# CDK5RAP2 immunoprecipitation from human iPSC-derived neurons

CDK5RAP2 (also called CEP215) is a pericentriolar material protein that helps anchor gamma-tubulin ring complexes at the centrosome and Golgi. Mutations in it cause primary microcephaly. CDK5RAP2 was immunoprecipitated from lysates of cortical-type neurons differentiated from human induced pluripotent stem cells for 40 days. The comparison is with beads processed without antibody.

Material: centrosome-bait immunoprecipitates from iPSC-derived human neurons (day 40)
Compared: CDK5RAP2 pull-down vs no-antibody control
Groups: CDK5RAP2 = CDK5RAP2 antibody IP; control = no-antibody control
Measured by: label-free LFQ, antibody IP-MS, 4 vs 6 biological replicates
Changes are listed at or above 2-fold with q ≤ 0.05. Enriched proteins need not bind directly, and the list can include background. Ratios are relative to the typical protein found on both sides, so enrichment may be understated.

Of 106 proteins tested, 58 were enriched.

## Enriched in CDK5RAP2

| Gene name | Fold change | Replicates agreeing |
| --- | --- | --- |
| VIM | 58-fold | 4/4 |
| ATP5F1A | 11-fold | 4/4 |
| DBN1 | 11-fold | 4/4 |
| ACTG1 | 4.1-fold | 4/4 |
| TUBB | 4-fold | 4/4 |
| ATP5F1B | 3.3-fold | 4/4 |
| TUBB3 | 3.2-fold | 4/4 |
| NCL | 2.5-fold | 4/4 |
| TUBB4B | 2.2-fold | 4/4 |

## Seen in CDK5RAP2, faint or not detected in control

| Gene | Replicates detected |
| --- | --- |
| CDK5RAP2 | 4/4 |
| INA | 4/4 |
| AKAP9 | 4/4 |
| PRKAR2A | 4/4 |
| PRKAR2B | 4/4 |
| SPTBN2 | 4/4 |
| PDE4DIP | 4/4 |
| OGA | 4/4 |
| DYNLL2 | 4/4 |
| PRKACB | 4/4 |
| MYH10 | 4/4 |
| TFG | 4/4 |
| CROCC | 4/4 |
| PCNT | 4/4 |
| EIF2B4 | 4/4 |
| EIF2B3 | 4/4 |
| HSP90B1 | 4/4 |
| EIF2B2 | 4/4 |
| CALM3/CALM2/CALM1 | 4/4 |
| NES | 4/4 |
| SOAT1 | 4/4 |
| TRIM21 | 4/4 |
| CEP68 | 4/4 |
| VAC14 | 4/4 |
| EIF2B1 | 4/4 |
| PRDX2 | 4/4 |
| EIF2B5 | 4/4 |
| PRKD1 | 4/4 |
| CEP250 | 4/4 |
| ODF2 | 4/4 |
| PRKACA | 4/4 |
| PHLDB1 | 4/4 |
| HNRNPM | 4/4 |
| CORO1C | 4/4 |
| MYO5A | 4/4 |
| MYL6B | 4/4 |
| PIGR | 4/4 |
| ARHGEF7 | 4/4 |
| GLS | 4/4 |
| TUBA1B | 4/4 |
| CEP135 | 4/4 |
| MAPRE3 | 4/4 |
| YWHAZ | 4/4 |
| SLMAP | 4/4 |
| DCX | 4/4 |
| MAPRE1 | 4/4 |
| SPTAN1 | 4/4 |
| GIT1 | 4/4 |
| BASP1 | 4/4 |

AKAP9, myomegalin (PDE4DIP) and the PKA regulatory (PRKAR2A, PRKAR2B) and catalytic (PRKACB) subunits were detected only with the antibody; together with CDK5RAP2 they form a known centrosome and Golgi anchoring module. Vimentin, tubulins, actin and nucleolin are also enriched by antibodies against other centrosomal proteins in these neurons, so their presence here may reflect generic binding to the antibody and beads rather than a specific partnership.